# Arabidopsis thaliana PLR3 (Probable pinoresinol-lariciresinol reductase 3)

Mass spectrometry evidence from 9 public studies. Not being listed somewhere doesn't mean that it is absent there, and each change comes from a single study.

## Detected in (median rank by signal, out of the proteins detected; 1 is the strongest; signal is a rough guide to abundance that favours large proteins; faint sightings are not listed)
- seed | #2100 of 7800 (1 study)
- seedling | #3500 of 6200 (2 studies, 2500 to 4400)
- root | #3800 of 7600 (3 studies, 2800 to 4500)
- whole plant | #5400 of 8400 (2 studies, 3700 to 7200)

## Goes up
- Cvi-0 vs Col-0, imbibed seeds, monosomal fraction — seeds of Arabidopsis thaliana accession Cvi-0 vs seeds of Arabidopsis thaliana accession Col-0 — 2.1x (n=3)
- Cvi-0 vs Col-0, imbibed seeds, polysomal fraction — seeds of Arabidopsis thaliana accession Cvi-0 vs seeds of Arabidopsis thaliana accession Col-0 — 3.1x (n=3)
- nitrogen starvation vs control with nitrogen, in atg5 knockout — Arabidopsis thaliana plants — 1.7x (n=4)

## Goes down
- carbon starvation vs control with carbon, in atg5 knockout — Arabidopsis thaliana plants — 1.6x (n=4)
- carbon starvation vs control with carbon, in atg8 nine-gene mutant — Arabidopsis thaliana plants — 2x (n=4)